## Rattus norvegicus Activating transcription factor 1 (Atf1) [F7FD47]

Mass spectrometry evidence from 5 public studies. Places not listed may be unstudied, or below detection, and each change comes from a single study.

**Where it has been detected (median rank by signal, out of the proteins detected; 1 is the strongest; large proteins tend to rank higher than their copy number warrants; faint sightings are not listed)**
INS-1 cells  rank 2400 of 5000 (1 study)
INS-1E cells  rank 3600 of 10000 (1 study)
bone marrow mesenchymal stromal cells  rank 3600 of 7300 (1 study)

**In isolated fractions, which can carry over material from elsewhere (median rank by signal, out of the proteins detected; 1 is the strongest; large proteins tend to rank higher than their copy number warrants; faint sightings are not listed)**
INS-1E cells, nucleus  rank 2100 of 9300 (1 study)
INS-1E cells, membranes  rank 2100 of 9300 (1 study)

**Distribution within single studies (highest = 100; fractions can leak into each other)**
fractions of INS-1E cells: nucleus 100, membranes 98, whole 40, cytoplasm 14

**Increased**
colonic epithelial cells isolated from male Wistar Munich rats | bile acid diet (1% w/w, 10 days) vs control diet | 1.5-fold (n=5)

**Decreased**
lung tissue of rats | 3 h after oleic acid vs before treatment | 1.5-fold (n=3)

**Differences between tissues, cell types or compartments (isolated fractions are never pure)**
Rattus norvegicus INS-1E cells | cytoplasm vs total lysate | 3.5-fold lower (n=3)
Rattus norvegicus INS-1E cells | membrane fraction vs total lysate | 1.7-fold higher (n=3)
Rattus norvegicus INS-1E cells | nucleus vs total lysate | 2.4-fold higher (n=3)